**aclya (ATP-citrate synthase), Danio rerio [Q6DG67]**

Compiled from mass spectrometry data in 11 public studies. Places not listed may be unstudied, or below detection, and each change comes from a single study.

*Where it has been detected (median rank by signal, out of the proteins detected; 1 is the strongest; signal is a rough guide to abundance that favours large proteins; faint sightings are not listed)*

• sperm  rank 73 of 4700 (1 study)
• PAC2 cells  rank 380 of 6400 (1 study)
• eye  rank 400 of 2700 (1 study)
• testis  rank 280 of 1100 (1 study)
• larva  rank 690 of 6000 (1 study)
• atrium  rank 750 of 5300 (1 study)
• tectum and habenula  rank 380 of 720 (1 study)
• medulla oblongata  rank 360 of 580 (1 study)
• embryo  rank 320 of 480 (1 study)
• larval trunk  rank 1300 of 5700 (1 study)
• telencephalon  rank 480 of 700 (1 study)
• ventricle  rank 1500 of 5000 (1 study)
• gastrointestinal tract  rank 1000 of 1700 (1 study)

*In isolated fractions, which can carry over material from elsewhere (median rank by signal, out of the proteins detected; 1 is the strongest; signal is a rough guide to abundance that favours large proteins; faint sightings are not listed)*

• retina photoreceptors, outer segments  rank 140 of 1000 (1 study)

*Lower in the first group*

• day 28 (late stationary phase) vs day 4 (early exponential phase), in zebrafish PAC2 embryonic cell line cultured cells: 8.3× (n=3)
• day 18 (early stationary phase) vs day 7 (mid-exponential phase), in zebrafish PAC2 embryonic cell line cultured cells: 3.1× (n=3)

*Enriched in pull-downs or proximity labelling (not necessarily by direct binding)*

• AHA-labeled (4 mM, 48 h) vs unlabeled control, in BONCAT (DBCO-agarose click) pull-downs from whole zebrafish larvae: 4.2× (n=3)

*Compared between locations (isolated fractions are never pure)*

• lens nucleus vs lens cortex, in lens of adult wild-type AB zebrafish: 2.5× lower (n=3)